STV1, V-type proton ATPase subunit a, Golgi isoform, Saccharomyces cerevisiae

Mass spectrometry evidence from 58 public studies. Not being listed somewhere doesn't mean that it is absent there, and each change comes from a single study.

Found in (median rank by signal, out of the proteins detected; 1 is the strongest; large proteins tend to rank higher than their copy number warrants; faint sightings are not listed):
• cultured cells: rank 1500 of 3500 (51 studies, middle half 1300 to 1700)
• meiotic cells: rank 1700 of 2600 (1 study)

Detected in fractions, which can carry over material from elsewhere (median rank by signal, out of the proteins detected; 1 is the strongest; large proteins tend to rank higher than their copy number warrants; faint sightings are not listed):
• cultured cells, carbonate-washed membranes: rank 110 of 2900 (1 study)
• cultured cells, ER membranes, Elo3 immunoisolation: rank 200 of 2100 (1 study)
• cultured cells, vacuolar membrane: rank 230 of 2600 (1 study)
• cultured cells, crude membranes: rank 360 of 3500 (1 study)
• cultured cells, 24,000 g pellet: rank 410 of 3400 (1 study)
• cultured cells, 12,000 g pellet: rank 490 of 3600 (1 study)
• cultured cells, ER membranes, Rtn1 immunoisolation: rank 480 of 1600 (1 study)
• cultured cells, 78,000 g pellet: rank 810 of 2800 (1 study)
• cultured cells, insoluble fraction: rank 900 of 3200 (1 study)

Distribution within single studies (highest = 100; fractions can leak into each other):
• fractions of cultured cells: carbonate-washed membranes 100, ER membranes, Rtn1 immunoisolation 59, crude membranes 47, whole 16
• fractions of cultured cells: 24,000 g pellet 100, 12,000 g pellet 83, 6,000 g pellet 33, 78,000 g pellet 32, down to 3,000 g pellet 15

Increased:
• wild-type Saccharomyces cerevisiae cells grown in SCD medium | tunicamycin (4 h) vs untreated | 2.4x (n=4)
• wild-type Saccharomyces cerevisiae cells grown in SCD medium | tunicamycin (4 h) vs untreated, in rpn4 deletion cells | 1.6x (n=4)
• Saccharomyces cerevisiae chemostat cultures at dilution rate 0.2 per hour | nitrogen limitation (C/N 30) vs carbon limitation | 2x (n=2)
• Saccharomyces cerevisiae chemostat cultures at dilution rate 0.2 per hour | nitrogen limitation (C/N 50) vs carbon limitation | 2.5x (n=2)
• Saccharomyces cerevisiae chemostat cultures at dilution rate 0.2 per hour | nitrogen limitation (C/N 115) vs carbon limitation | 2.4x (n=2)
• whole-cell homogenate of Saccharomyces cerevisiae (strain SSY122) cells grown in SCD medium | 2 ug/ml tunicamycin (3 h) vs untreated | 1.8x (n=3)
• vacuoles isolated from Saccharomyces cerevisiae cells | vps1 deletion vs wild type | 4.3x (n=3)

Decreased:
• clarified lysate of Saccharomyces cerevisiae BY4742 cells from log-phase culture | desiccated and rehydrated soluble fraction vs total lysate | 1.9x (n=3)

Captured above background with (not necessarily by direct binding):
• streptavidin pull-downs from Saccharomyces cerevisiae cells expressing TurboID-HA-tagged proteins and grown with biotin | TurboID-HA-Emc6 streptavidin pull-down vs TurboID-HA-Sbh1 control | 6.5x (n=3)
• anti-ALFA pull-downs from Saccharomyces cerevisiae cells | ALFA-tagged Lcb1 lacking transmembrane helix 1 pull-down vs untagged control pull-down | 2.9x (n=3)

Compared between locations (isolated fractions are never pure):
• Saccharomyces cerevisiae cells expressing Elo3 bait grown in SCD complete medium | Elo3-isolated ER membranes vs whole cell lysate | 12x higher (n=3)
• Saccharomyces cerevisiae cells expressing Rtn1 bait grown in SCD complete medium | Rtn1-isolated ER membranes vs whole cell lysate | 13x higher (n=3)

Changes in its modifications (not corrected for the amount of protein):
• S228 phosphorylation (P37296): Saccharomyces cerevisiae BY4741 cells | starvation vs exponential growth | 2.6x higher (n=2)